== Rattus norvegicus Gse1 coiled-coil protein (Gse1) [A0A8I6AG34] ==

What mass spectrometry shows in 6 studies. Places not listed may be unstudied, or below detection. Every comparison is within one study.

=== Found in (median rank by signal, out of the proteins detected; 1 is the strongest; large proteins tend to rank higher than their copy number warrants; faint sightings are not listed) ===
- cultured neuronal cells | #2400 of 6300 (1 study)
- INS-1E cells | #3100 of 10000 (1 study)
- INS-1 cells | #2700 of 5000 (1 study)
- PC12 cells | #2400 of 3900 (1 study)
- thymus | #2500 of 3800 (1 study)

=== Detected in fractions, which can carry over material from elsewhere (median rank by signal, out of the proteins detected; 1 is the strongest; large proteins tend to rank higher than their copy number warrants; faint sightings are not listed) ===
- INS-1E cells, membranes | #2000 of 9300 (1 study)
- INS-1E cells, nucleus | #2100 of 9300 (1 study)

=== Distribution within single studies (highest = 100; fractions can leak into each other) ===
- fractions of INS-1E cells: nucleus 100, membranes 95, whole 53, cytoplasm 37

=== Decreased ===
- thapsigargin 200 nM (16 h) vs untreated — rat INS-1E insulinoma cells — 1.7x (n=2)

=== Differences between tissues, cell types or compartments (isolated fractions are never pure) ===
- cytoplasm vs total lysate — Rattus norvegicus INS-1E cells — 1.8x lower (n=3)
- nucleus vs total lysate — Rattus norvegicus INS-1E cells — 1.8x higher (n=3)